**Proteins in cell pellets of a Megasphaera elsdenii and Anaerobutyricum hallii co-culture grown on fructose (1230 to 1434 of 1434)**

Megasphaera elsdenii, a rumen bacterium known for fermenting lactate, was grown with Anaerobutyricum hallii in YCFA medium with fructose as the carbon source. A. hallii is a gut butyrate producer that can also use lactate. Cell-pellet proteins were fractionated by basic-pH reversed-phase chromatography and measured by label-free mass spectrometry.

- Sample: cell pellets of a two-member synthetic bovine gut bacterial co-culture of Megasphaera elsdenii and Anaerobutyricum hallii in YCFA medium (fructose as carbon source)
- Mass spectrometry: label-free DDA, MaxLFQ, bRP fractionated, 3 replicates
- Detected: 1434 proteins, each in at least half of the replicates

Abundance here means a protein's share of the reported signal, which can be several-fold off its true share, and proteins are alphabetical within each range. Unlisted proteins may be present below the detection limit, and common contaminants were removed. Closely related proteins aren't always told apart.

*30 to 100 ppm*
gene_or_accession,name,organism
ALDOA,Fructose-bisphosphate aldolase A,Oryctolagus cuniculus
AVO73503.1,tetratricopeptide repeat protein,Megasphaera elsdenii
AVO73553.1,ornithine carbamoyltransferase,Megasphaera elsdenii
AVO73613.1,DNA repair protein RadA,Megasphaera elsdenii
AVO73708.1,4Fe-4S ferredoxin,Megasphaera elsdenii
AVO73733.1,ABC transporter ATP-binding protein,Megasphaera elsdenii
AVO73772.1,DUF3084 domain-containing protein,Megasphaera elsdenii
AVO73820.1,hypothetical protein C6362_02000,Megasphaera elsdenii
AVO73823.1,tRNA dihydrouridine synthase DusB,Megasphaera elsdenii
AVO73833.1,Crp/Fnr family transcriptional regulator,Megasphaera elsdenii
AVO73915.1,histidinol-phosphate transaminase,Megasphaera elsdenii
AVO73936.1,tryptophan synthase subunit beta,Megasphaera elsdenii
AVO74052.1,hypothetical protein C6362_03305,Megasphaera elsdenii
AVO74134.1,zinc-ribbon domain-containing protein,Megasphaera elsdenii
AVO74344.1,L-seryl-tRNA(Sec) selenium transferase,Megasphaera elsdenii
AVO74407.1,M20 family peptidase,Megasphaera elsdenii
AVO74553.1,MCE family protein,Megasphaera elsdenii
AVO74647.1,DNA repair protein RecN,Megasphaera elsdenii
AVO74750.1,PHP domain-containing protein,Megasphaera elsdenii
AVO74937.1,endonuclease III,Megasphaera elsdenii
AVO74985.1,TIGR01212 family radical SAM protein,Megasphaera elsdenii
AVO75019.1,cell division ATP-binding protein FtsE,Megasphaera elsdenii
AVO75027.1,nicotinate-nucleotide adenylyltransferase,Megasphaera elsdenii
AVO75242.1,DUF4445 domain-containing protein,Megasphaera elsdenii
AVO75254.1,methenyltetrahydrofolate cyclohydrolase,Megasphaera elsdenii
AVO75301.1,acyl-CoA thioesterase,Megasphaera elsdenii
AVO75312.1,type I-F CRISPR-associated protein Csy2,Megasphaera elsdenii
AVO75542.1,tRNA (adenosine(37)-N6)-dimethylallyltransferase MiaA,Megasphaera elsdenii
CS1A02G097700.1,,
CS1B02G249000.1,,
CS3A02G103900.1,,
CS3A02G305400.1,,
CS3A02G353000.1,,
CS5A02G469300.1,,
CS5A02G554200.1,,
CS7A02G527600.1.cds1,,
WP_014014989.1,glycosyltransferase,Megasphaera elsdenii
WP_014017082.1,excinuclease ABC subunit UvrB,Megasphaera elsdenii
WP_021906139.1,arginine--tRNA ligase,Anaerobutyricum hallii
WP_021907603.1,peptidylprolyl isomerase,
WP_021907615.1,PFL family protein,
WP_044923841.1,BMC domain-containing protein,
WP_096238841.1,DNA polymerase III subunit beta,Anaerobutyricum hallii
WP_096238863.1,glutamate--tRNA ligase,Anaerobutyricum hallii
WP_096239031.1,glutamate synthase subunit beta,Anaerobutyricum hallii
WP_096239069.1,1-phosphofructokinase,Anaerobutyricum hallii
WP_096239074.1,methionine adenosyltransferase,Anaerobutyricum hallii
WP_096239258.1,6-phosphofructokinase,Anaerobutyricum hallii
WP_096239360.1,alpha-hydroxy-acid oxidizing protein,
WP_096239412.1,DNA helicase PcrA,Anaerobutyricum hallii
WP_096239839.1,ABC transporter ATP-binding protein,Anaerobutyricum hallii
WP_096240396.1,glucosamine-6-phosphate deaminase,Anaerobutyricum hallii
WP_096240410.1,nucleotide exchange factor GrpE,Anaerobutyricum hallii
WP_096240733.1,phosphoribosylamine--glycine ligase,Anaerobutyricum hallii
WP_096240837.1,aspartate--tRNA ligase,
WP_096241018.1,molecular chaperone HtpG,Anaerobutyricum hallii
WP_096241244.1,UDP-galactopyranose mutase,Anaerobutyricum hallii
WP_096241342.1,hypothetical protein,Anaerobutyricum hallii
WP_096241404.1,50S ribosomal protein L9,Anaerobutyricum hallii
WP_096241449.1,ATP-binding protein,
WP_096241555.1,recombinase RecA,Anaerobutyricum hallii

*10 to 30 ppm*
id,protein,matched_species
AVO73485.1,tRNA (uridine(34)/cytosine(34)/5-carboxymethylaminomethyluridine(34)-2'-O)-methyltransferase TrmL,Megasphaera elsdenii
AVO73527.1,trpR protein,Megasphaera elsdenii
AVO73536.1,YigZ family protein,Megasphaera elsdenii
AVO73583.1,hypothetical protein C6362_00660,Megasphaera elsdenii
AVO73592.1,"2-C-methyl-D-erythritol 2,4-cyclodiphosphate synthase",Megasphaera elsdenii
AVO73671.1,class I SAM-dependent methyltransferase,Megasphaera elsdenii
AVO73780.1,tetraacyldisaccharide 4'-kinase,Megasphaera elsdenii
AVO73781.1,3-deoxy-D-manno-octulosonic acid transferase,Megasphaera elsdenii
AVO73906.1,uracil permease,Megasphaera elsdenii
AVO73909.1,dipeptide epimerase,Megasphaera elsdenii
AVO73945.1,glutathione peroxidase,Megasphaera elsdenii
AVO74000.1,hexokinase,Megasphaera elsdenii
AVO74008.1,thioesterase,Megasphaera elsdenii
AVO74015.1,hypothetical protein C6362_03110,Megasphaera elsdenii
AVO74032.1,transcriptional regulator,Megasphaera elsdenii
AVO74042.1,DNA polymerase IV,Megasphaera elsdenii
AVO74090.1,amidohydrolase,Megasphaera elsdenii
AVO74139.1,efflux RND transporter periplasmic adaptor subunit,Megasphaera elsdenii
AVO74141.1,recombination protein RecR,Megasphaera elsdenii
AVO74184.1,hypothetical protein C6362_04100,Megasphaera elsdenii
AVO74214.1,LacI family transcriptional regulator,Megasphaera elsdenii
AVO74223.1,transcriptional regulator,Megasphaera elsdenii
AVO74237.1,gamma-glutamyltransferase family protein,Megasphaera elsdenii
AVO74339.1,aminotransferase class V-fold PLP-dependent enzyme,Megasphaera elsdenii
AVO74343.1,selenocysteine-specific translation elongation factor,Megasphaera elsdenii
AVO74475.1,hypothetical protein C6362_05725,Megasphaera elsdenii
AVO74552.1,ABC transporter ATP-binding protein,Megasphaera elsdenii
AVO74568.1,DNA translocase FtsK,Megasphaera elsdenii
AVO74591.1,ChbG/HpnK family deacetylase,Megasphaera elsdenii
AVO74613.1,HAD family phosphatase,Megasphaera elsdenii
AVO74617.1,CCA tRNA nucleotidyltransferase,Megasphaera elsdenii
AVO74633.1,rRNA pseudouridine synthase,Megasphaera elsdenii
AVO74643.1,TlyA family rRNA (cytidine-2'-O)-methyltransferase,Megasphaera elsdenii
AVO74747.1,hypothetical protein C6362_07295,Megasphaera elsdenii
AVO74765.1,GTP cyclohydrolase I FolE,Megasphaera elsdenii
AVO74830.1,nodulation protein NfeD,Megasphaera elsdenii
AVO74835.1,asparaginase,Megasphaera elsdenii
AVO74890.1,oxidoreductase,Megasphaera elsdenii
AVO74921.1,NADH-flavin reductase,Megasphaera elsdenii
AVO74988.1,HlyC/CorC family transporter,Megasphaera elsdenii
AVO75022.1,S41 family peptidase,Megasphaera elsdenii
AVO75056.1,coproporphyrinogen dehydrogenase HemZ,Megasphaera elsdenii
AVO75097.1,type I-C CRISPR-associated protein Cas5,Megasphaera elsdenii
AVO75104.1,tetratricopeptide repeat protein,Megasphaera elsdenii
AVO75217.1,shikimate kinase,Megasphaera elsdenii
AVO75222.1,glutamyl-tRNA reductase,Megasphaera elsdenii
AVO75240.1,DNA primase,Megasphaera elsdenii
AVO75247.1,Rrf2 family transcriptional regulator,Megasphaera elsdenii
AVO75259.1,cobyric acid synthase,Megasphaera elsdenii
AVO75264.1,amino acid permease,Megasphaera elsdenii
AVO75267.1,PHP domain-containing protein,Megasphaera elsdenii
AVO75302.1,glutamate racemase,Megasphaera elsdenii
AVO75314.1,type I-F CRISPR-associated endoribonuclease Cas6/Csy4,Megasphaera elsdenii
AVO75330.1,ribosome small subunit-dependent GTPase A,Megasphaera elsdenii
AVO75352.1,virion core protein (lumpy skin disease virus),Megasphaera elsdenii
AVO75360.1,DNA-binding response regulator,Megasphaera elsdenii
AVO75410.1,FAD-dependent oxidoreductase,Megasphaera elsdenii
AVO75417.1,aldo/keto reductase,Megasphaera elsdenii
AVO75422.1,NAD(P)H-dependent oxidoreductase,Megasphaera elsdenii
AVO75449.1,restriction endonuclease subunit S,Megasphaera elsdenii
AVO75516.1,precorrin-2 C(20)-methyltransferase,Megasphaera elsdenii
AVO75592.1,peptidase M48 Ste24p,Megasphaera elsdenii
CCC73184.1,bifunctional protein FolC,Megasphaera elsdenii
CS1A02G178300.1,,
CS1D02G046400.1,,
CS2B02G181600.1,,
CS2B02G279600.1,,
CS2D02G246000.1,,
CS2D02G421300.1,,
CS3A02G237100.1,,
CS4B02G020300.1,,
CS4D02G322000.1,,
CS5A02G505000.2,,
CS6D02G067500.1,,
CS7B02G345700.1,,
CS7B02G350400.1,,
CSU02G005100.1,,
WP_005347646.1,acetolactate synthase small subunit,
WP_014015361.1,aminotransferase class I/II-fold pyridoxal phosphate-dependent enzyme,Megasphaera elsdenii
WP_014015712.1,cadmium-translocating P-type ATPase,Megasphaera elsdenii
WP_014015794.1,AAA family ATPase,Megasphaera elsdenii
WP_014015813.1,aminotransferase class III-fold pyridoxal phosphate-dependent enzyme,Megasphaera elsdenii
WP_014015822.1,ATP-binding cassette domain-containing protein,Megasphaera elsdenii
WP_014016919.1,DUF4127 family protein,Megasphaera elsdenii
WP_021906200.1,type III pantothenate kinase,
WP_021906323.1,tRNA (uridine(34)/cytosine(34)/5-carboxymethylaminomethyluridine(34)-2'-O)-methyltransferase TrmL,
WP_021906745.1,tryptophan--tRNA ligase,
WP_021907012.1,O-acetylhomoserine aminocarboxypropyltransferase/cysteine synthase,
WP_021907102.1,orotidine-5'-phosphate decarboxylase,
WP_021907151.1,electron transfer flavoprotein subunit beta/FixA family protein,
WP_021907172.1,ABC transporter ATP-binding protein,
WP_021907350.1,Asp23/Gls24 family envelope stress response protein,
WP_021907797.1,translational GTPase TypA,
WP_021907898.1,acetolactate synthase small subunit,
WP_055299508.1,CdaR family transcriptional regulator,Anaerobutyricum hallii
WP_096238869.1,aminotransferase class V-fold PLP-dependent enzyme,Anaerobutyricum hallii
WP_096238873.1,methionine--tRNA ligase,Anaerobutyricum hallii
WP_096238961.1,single-stranded DNA-binding protein,Anaerobutyricum hallii
WP_096238976.1,"glutamate-1-semialdehyde 2,1-aminomutase",
WP_096239084.1,4-alpha-glucanotransferase,Anaerobutyricum hallii
WP_096239188.1,,Anaerobutyricum hallii
WP_096239286.1,Stk1 family PASTA domain-containing Ser/Thr kinase,Anaerobutyricum hallii
WP_096239318.1,hypothetical protein,
WP_096239332.1,aminotransferase,Anaerobutyricum hallii
WP_096239352.1,bifunctional adenosylcobinamide kinase/adenosylcobinamide-phosphate guanylyltransferase,
WP_096239364.1,ATP-dependent Clp protease ATP-binding subunit ClpX,Anaerobutyricum hallii
WP_096239399.1,homoaconitate hydratase family protein,Anaerobutyricum hallii
WP_096239404.1,patatin family protein,Anaerobutyricum hallii
WP_096239441.1,cytochrome b/b6 domain-containing protein,
WP_096239447.1,beta-ketoacyl-ACP synthase II,
WP_096239487.1,BMP family ABC transporter substrate-binding protein,Anaerobutyricum hallii
WP_096239518.1,ribulokinase,Anaerobutyricum hallii
WP_096239551.1,peptide-binding protein,
WP_096239554.1,glycosyl transferase family 2,Anaerobutyricum hallii
WP_096239578.1,phenylacetate--CoA ligase,Anaerobutyricum hallii
WP_096239591.1,fibronectin/fibrinogen-binding protein,Anaerobutyricum hallii
WP_096239737.1,DAK2 domain-containing protein,Anaerobutyricum hallii
WP_096239871.1,,Anaerobutyricum hallii
WP_096239898.1,GTP-sensing pleiotropic transcriptional regulator CodY,
WP_096240237.1,ATP-dependent Clp protease ATP-binding subunit,
WP_096240330.1,2-isopropylmalate synthase,Anaerobutyricum hallii
WP_096240428.1,acetylglutamate kinase,
WP_096240481.1,biosynthetic-type acetolactate synthase large subunit,Anaerobutyricum hallii
WP_096240564.1,U32 family peptidase,Anaerobutyricum hallii
WP_096240579.1,tRNA 4-thiouridine(8) synthase ThiI,Anaerobutyricum hallii
WP_096240841.1,NADP-dependent isocitrate dehydrogenase,Anaerobutyricum hallii
WP_096241102.1,FAD-dependent oxidoreductase,Anaerobutyricum hallii
WP_096241138.1,F0F1 ATP synthase subunit beta,Anaerobutyricum hallii
WP_096241159.1,uracil phosphoribosyltransferase,Anaerobutyricum hallii
WP_096241167.1,TrpB-like pyridoxal phosphate-dependent enzyme,Anaerobutyricum hallii
WP_096241262.1,endonuclease MutS2,Anaerobutyricum hallii
WP_096241265.1,hypothetical protein,Anaerobutyricum hallii
WP_096241271.1,serine acetyltransferase,Anaerobutyricum hallii
WP_096241289.1,DEAD/DEAH box helicase,Anaerobutyricum hallii
WP_096241310.1,nicotinate phosphoribosyltransferase,Anaerobutyricum hallii
WP_096241315.1,hypoxanthine phosphoribosyltransferase,Anaerobutyricum hallii
WP_096241330.1,phenylacetate--CoA ligase family protein,
WP_096241428.1,GntR family transcriptional regulator,Anaerobutyricum hallii

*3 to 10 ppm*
gene_or_accession,protein_name,organism
AVO74266.1,dihydropyrimidinase,Megasphaera elsdenii
CS4A02G293000.1,,
CS4A02G328600.1,,
CS5A02G142900.1.cds1,,
CS6D02G089200.1,,
WP_096238890.1,DNA topoisomerase III,Anaerobutyricum hallii